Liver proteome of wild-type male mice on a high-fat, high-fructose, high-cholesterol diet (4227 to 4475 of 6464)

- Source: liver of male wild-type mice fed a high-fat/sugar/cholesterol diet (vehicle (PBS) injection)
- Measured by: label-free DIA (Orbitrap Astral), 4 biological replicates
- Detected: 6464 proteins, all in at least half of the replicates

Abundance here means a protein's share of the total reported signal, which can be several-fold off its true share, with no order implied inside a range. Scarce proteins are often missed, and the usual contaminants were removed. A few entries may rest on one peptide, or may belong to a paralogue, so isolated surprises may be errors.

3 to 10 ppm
- Abca8b – ABC-type organic anion transporter ABCA8B
- Adap2 – Arf-GAP with dual PH domain-containing protein 2
- Agmo – Alkylglycerol monooxygenase
- Aida – Axin interactor, dorsalization-associated protein
- Ak6 – Adenylate kinase isoenzyme 6
- Alg11 – GDP-Man:Man(3)GlcNAc(2)-PP-Dol alpha-1,2-mannosyltransferase
- Amy1 – Alpha-amylase 1
- Ankhd1 – Ankyrin repeat and KH domain containing 1
- Ankzf1 – tRNA endonuclease ANKZF1
- Ano10 – Anoctamin-10
- Ap1s2 – AP-1 complex subunit sigma-2
- Aqr – RNA helicase aquarius
- Ascc2 – Activating signal cointegrator 1 complex subunit 2
- Ascc3 – Activating signal cointegrator 1 complex subunit 3
- Aven – Cell death regulator Aven
- B4galnt1 – Beta-1,4 N-acetylgalactosaminyltransferase 1
- B4galt1 – Beta-1,4-galactosyltransferase 1
- Bcl7b – B-cell CLL/lymphoma 7 protein family member B
- Bcl9l – B-cell CLL/lymphoma 9-like protein
- Birc6 – Dual E2 ubiquitin-conjugating enzyme/E3 ubiquitin-protein ligase BIRC6
- Borcs5 – BLOC-1-related complex subunit 5
- Brd4 – Bromodomain-containing protein 4
- C1galt1 – Glycoprotein-N-acetylgalactosamine 3-beta-galactosyltransferase 1
- C1s1 – Complement C1s-1 subcomponent
- Cab39l – Calcium-binding protein 39-like
- Cacul1 – CDK2-associated and cullin domain-containing protein 1
- Ccdc12 – Coiled-coil domain-containing protein 12
- Ccny – Cyclin-Y
- Cd151 – CD151 antigen
- Cd300lg – CMRF35-like molecule 9
- Cdc42bpa – Serine/threonine-protein kinase MRCK alpha
- Cdc42ep1 – Cdc42 effector protein 1
- Cdkn1b – Cyclin-dependent kinase inhibitor 1B
- Chchd5 – Coiled-coil-helix-coiled-coil-helix domain-containing protein 5
- Chuk – Inhibitor of nuclear factor kappa-B kinase subunit alpha
- Churc1 – Protein Churchill
- Cntrl – Centriolin
- Cog2 – Conserved oligomeric Golgi complex subunit 2
- Commd10 – COMM domain-containing protein 10
- Cox14 – Cytochrome c oxidase assembly protein COX14
- Cox19 – Cytochrome c oxidase assembly protein COX19
- Cox6a1 – Cytochrome c oxidase subunit 6A1, mitochondrial
- Cox7a1 – Cytochrome c oxidase subunit 7A1, mitochondrial
- Cpd – Carboxypeptidase D
- Csf1r – Macrophage colony-stimulating factor 1 receptor
- Ctbs – Di-N-acetylchitobiase
- Ctdsp1 – Carboxy-terminal domain RNA polymerase II polypeptide A small phosphatase 1
- Cwc15 – Spliceosome-associated protein CWC15 homolog
- Dffa – DNA fragmentation factor subunit alpha
- Dis3 – Exosome complex exonuclease RRP44
- Dmtn – Dematin
- Dnajc10 – DnaJ homolog subfamily C member 10
- Dpep1 – Dipeptidase 1
- Dynlt3 – Dynein light chain Tctex-type 3
- Dysf – Dysferlin
- Elovl5 – Very long chain fatty acid elongase 5
- Elp5 – Elongator complex protein 5
- Enpp4 – Bis(5'-adenosyl)-triphosphatase enpp4
- Etfbkmt – Electron transfer flavoprotein beta subunit lysine methyltransferase
- Evl – Ena/VASP-like protein
- Exoc2 – Exocyst complex component 2
- Exosc1 – Exosome complex component CSL4
- Exosc10 – Exosome complex component 10
- Exosc3 – Exosome complex component RRP40
- Exosc4 – Exosome complex component RRP41
- Frg1 – Protein FRG1
- Galnt2 – Polypeptide N-acetylgalactosaminyltransferase 2
- Gatb – Glutamyl-tRNA(Gln) amidotransferase subunit B, mitochondrial
- Gatc – Glutamyl-tRNA(Gln) amidotransferase subunit C, mitochondrial
- Gdpgp1 – GDP-D-glucose phosphorylase 1
- Gfap – Glial fibrillary acidic protein
- Gltp – Glycolipid transfer protein
- Gmfg – Glia maturation factor gamma
- Gprc5c – G-protein coupled receptor family C group 5 member C
- Gstm5 – Glutathione S-transferase Mu 5
- Gtf2b – Transcription initiation factor IIB
- Gtf2e1 – General transcription factor IIE subunit 1
- H2-T23 – H-2 class I histocompatibility antigen, D-37 alpha chain
- Hk1 – Hexokinase-1
- Hopx – Homeodomain-only protein
- Hspa12b – Heat shock 70 kDa protein 12B
- Ifit1 – Antiviral innate immune response effector IFIT1
- Igf1 – Insulin-like growth factor 1
- Ighv14-3 – Immunoglobulin heavy variable V14-3
- Igkv8-24 – Immunoglobulin kappa chain variable 8-24
- Itch – E3 ubiquitin-protein ligase Itchy
- Itgb3 – Integrin beta-3
- Kcmf1 – E3 ubiquitin-protein ligase KCMF1
- Klhdc7a – Kelch domain-containing protein 7A
- Kng2 – HMW kininogen-II
- Lcmt1 – Leucine carboxyl methyltransferase 1
- Lipt1 – Lipoyl amidotransferase LIPT1, mitochondrial
- Llgl2 – LLGL scribble cell polarity complex component 2
- Lpin1 – Phosphatidate phosphatase LPIN1
- Lsg1 – Large subunit GTPase 1 homolog
- Man1a2 – Mannosyl-oligosaccharide 1,2-alpha-mannosidase IB
- Manbal – Protein MANBAL
- Mbd2 – Methyl-CpG-binding domain protein 2
- Mcam – Cell surface glycoprotein MUC18
- Mcl1 – Induced myeloid leukemia cell differentiation protein Mcl-1 homolog
- Mcm5 – DNA replication licensing factor MCM5
- Mcmbp – Mini-chromosome maintenance complex-binding protein
- Meak7 – MTOR-associated protein MEAK7
- Mid1ip1 – Mid1-interacting protein 1
- Mms19 – MMS19 nucleotide excision repair protein homolog
- Mob1b – MOB kinase activator 1B
- Morf4l1 – Mortality factor 4-like protein 1
- Morf4l2 – Mortality factor 4-like protein 2
- Mospd2 – Motile sperm domain-containing protein 2
- Mrto4 – mRNA turnover protein 4 homolog
- Msto1 – Protein misato homolog 1
- Mtfr1 – Mitochondrial fission regulator 1
- Mthfd1l – Monofunctional C1-tetrahydrofolate synthase, mitochondrial
- Mtnd4 – NADH-ubiquinone oxidoreductase chain 4
- Mtpap – Poly(A) RNA polymerase, mitochondrial
- Mul1 – Mitochondrial ubiquitin ligase activator of NFKB 1
- Mvb12a – Multivesicular body subunit 12A
- Myadm – Myeloid-associated differentiation marker
- Myd88 – Myeloid differentiation primary response protein MyD88
- Nedd1 – Protein NEDD1
- Nedd4l – E3 ubiquitin-protein ligase NEDD4-like
- Nelfb – Negative elongation factor B
- Nenf – Neudesin
- Nfkbib – NF-kappa-B inhibitor beta
- Ngef – Ephexin-1
- Nhsl3 – NHS-like protein 3
- Nmd3 – 60S ribosomal export protein NMD3
- Nop10 – H/ACA ribonucleoprotein complex subunit 3
- Nr2f2 – COUP transcription factor 2
- Nub1 – NEDD8 ultimate buster 1
- Nup107 – Nuclear pore complex protein Nup107
- Nup85 – Nuclear pore complex protein Nup85
- Oard1 – ADP-ribose glycohydrolase OARD1
- Oasl1 – 2'-5'-oligoadenylate synthase-like protein 1
- Otud6b – Deubiquitinase OTUD6B
- Papss1 – Bifunctional 3'-phosphoadenosine 5'-phosphosulfate synthase 1
- Parp14 – Protein mono-ADP-ribosyltransferase PARP14
- Pdcl – Phosducin-like protein
- Pex10 – Peroxisome biogenesis factor 10
- Pggt1b – Geranylgeranyl transferase type-1 subunit beta
- Pglyrp2 – N-acetylmuramoyl-L-alanine amidase
- Pgpep1 – Pyroglutamyl-peptidase 1
- Pigk – GPI-anchor transamidase
- Pin1 – Peptidyl-prolyl cis-trans isomerase NIMA-interacting 1
- Pip4p2 – Type 2 phosphatidylinositol 4,5-bisphosphate 4-phosphatase
- Pkn1 – Serine/threonine-protein kinase N1
- Pkn2 – Serine/threonine-protein kinase N2
- Polb – DNA polymerase beta
- Pole3 – DNA polymerase epsilon subunit 3
- Polr2h – DNA-directed RNA polymerases I, II, and III subunit RPABC3
- Pomp – Proteasome maturation protein
- Ppfia1 – Ppfia1 protein
- Ppig – Peptidyl-prolyl cis-trans isomerase G
- Ppp2r2d – Serine/threonine-protein phosphatase 2A 55 kDa regulatory subunit B delta isoform
- Ppp4r1 – Serine/threonine-protein phosphatase 4 regulatory subunit 1
- Ppp4r2 – Serine/threonine-protein phosphatase 4 regulatory subunit 2
- Prkaa1 – 5'-AMP-activated protein kinase catalytic subunit alpha-1
- Prkca – Protein kinase C alpha type
- Pros1 – Vitamin K-dependent protein S
- Ptcd2 – Pentatricopeptide repeat-containing protein 2, mitochondrial
- Pten – Phosphatidylinositol 3,4,5-trisphosphate 3-phosphatase and dual-specificity protein phosphatase PTEN
- Pth1r – Parathyroid hormone/parathyroid hormone-related peptide receptor
- Ptpn12 – Tyrosine-protein phosphatase non-receptor type 12
- Ptpn9 – Tyrosine-protein phosphatase non-receptor type 9
- Ptprc – Receptor-type tyrosine-protein phosphatase C
- Pus1 – Pseudouridylate synthase 1 homolog
- Pwp1 – Periodic tryptophan protein 1 homolog
- Pxk – PX domain-containing protein kinase-like protein
- Q3TQI7 – Splicing factor C9orf78 homolog
- Rab13 – Ras-related protein Rab-13
- Rab22a – Ras-related protein Rab-22A
- Rab4b – Ras-related protein Rab-4B
- Ranbp9 – Ran-binding protein 9
- Rbm27 – RNA-binding protein 27
- Rbsn – Rabenosyn-5
- Renbp – N-acylglucosamine 2-epimerase
- Rfc4 – Replication factor C subunit 4
- Rnf149 – E3 ubiquitin-protein ligase RNF149
- Rnf20 – E3 ubiquitin-protein ligase BRE1A
- Rnf40 – E3 ubiquitin-protein ligase BRE1B
- Rpa3 – Replication protein A 14 kDa subunit
- Rpp25l – Ribonuclease P protein subunit p25-like protein
- Rps6kb2 – Ribosomal protein S6 kinase beta-2
- Rraga – Ras-related GTP-binding protein A
- Rusf1 – RUS family member 1
- Sap30l – Histone deacetylase complex subunit SAP30L
- Scamp2 – Secretory carrier-associated membrane protein 2
- Serinc3 – Serine incorporator 3
- Sh2b1 – SH2B adapter protein 1
- Sh3bgrl2 – SH3 domain-binding glutamic acid-rich-like protein 2
- Shoc2 – Leucine-rich repeat protein SHOC-2
- Sirt4 – NAD-dependent protein lipoamidase sirtuin-4, mitochondrial
- Slc17a3
- Slc25a32 – Solute carrier family 25 member 32
- Slc27a1 – Long-chain fatty acid transport protein 1
- Slc30a7 – Zinc transporter 7
- Slc43a1 – Large neutral amino acids transporter small subunit 3
- Slc4a1ap – Solute carrier family 4 (anion exchanger), member 1, adaptor protein
- Smarce1 – SWI/SNF-related matrix-associated actin-dependent regulator of chromatin subfamily E member 1
- Smdt1 – Essential MCU regulator, mitochondrial
- Smpd1 – Sphingomyelin phosphodiesterase
- Smyd5 – Protein-lysine N-trimethyltransferase SMYD5
- Snx15 – Sorting nexin-15
- Sp100 – Nuclear autoantigen Sp-100
- Spryd7 – SPRY domain-containing protein 7
- Sptlc1 – Serine palmitoyltransferase 1
- St3gal1 – CMP-N-acetylneuraminate-beta-galactosamide-alpha-2,3-sialyltransferase 1
- Stab1 – Stabilin-1
- Stard13 – StAR-related lipid transfer protein 13
- Steep1 – STING ER exit protein
- Synj1 – Synaptojanin-1
- Tbc1d10a – TBC1 domain family member 10A
- Tbc1d17 – TBC1 domain family member 17
- Thoc1 – THO complex subunit 1
- Thoc7 – THO complex subunit 7 homolog
- Thumpd3 – tRNA (guanine(6)-N(2))-methyltransferase THUMP3
- Tmem106b – Transmembrane protein 106B
- Tmem141 – Transmembrane protein 141
- Tmem160 – Transmembrane protein 160
- Tmem41a – Transmembrane protein 41A
- Top1mt – DNA topoisomerase I, mitochondrial
- Tor1a – Torsin-1A
- Tpd52l1 – Tumor protein D53
- Trappc2l – Trafficking protein particle complex subunit 2-like protein
- Trim12c – Tripartite motif-containing 12C
- Ttc32 – Tetratricopeptide repeat protein 32
- Ttc39b – Tetratricopeptide repeat protein 39B
- Ttc7a – Tetratricopeptide repeat protein 7A
- Tubb1 – Tubulin beta-1 chain
- Txndc9 – Thioredoxin domain-containing protein 9
- Ube3c – Ubiquitin-protein ligase E3C
- Ulk3 – Serine/threonine-protein kinase ULK3
- Upf2 – Regulator of nonsense transcripts 2
- Uqcc5 – Ubiquinol-cytochrome c reductase complex assembly factor 5
- Uri1 – Unconventional prefoldin RPB5 interactor
- Vma22 – Vacuolar ATPase assembly protein VMA22
- Vps33b – Vacuolar protein sorting-associated protein 33B
- Vps51 – Vacuolar protein sorting-associated protein 51 homolog
- Vps8 – Vacuolar protein sorting-associated protein 8 homolog
- Washc3 – WASH complex subunit 3
- Wdr5 – WD repeat-containing protein 5
- Wipf3 – WAS/WASL-interacting protein family member 3
- Ythdf1 – YTH domain-containing family protein 1
- Zc3h4 – Zinc finger CCCH domain-containing protein 4
- Zc3hc1 – Zinc finger C3HC-type protein 1
- Zg16 – Zymogen granule membrane protein 16
- Zhx2 – Zinc fingers and homeoboxes protein 2
- Zhx3 – Zinc fingers and homeoboxes protein 3
- Zmat2 – Zinc finger matrin-type protein 2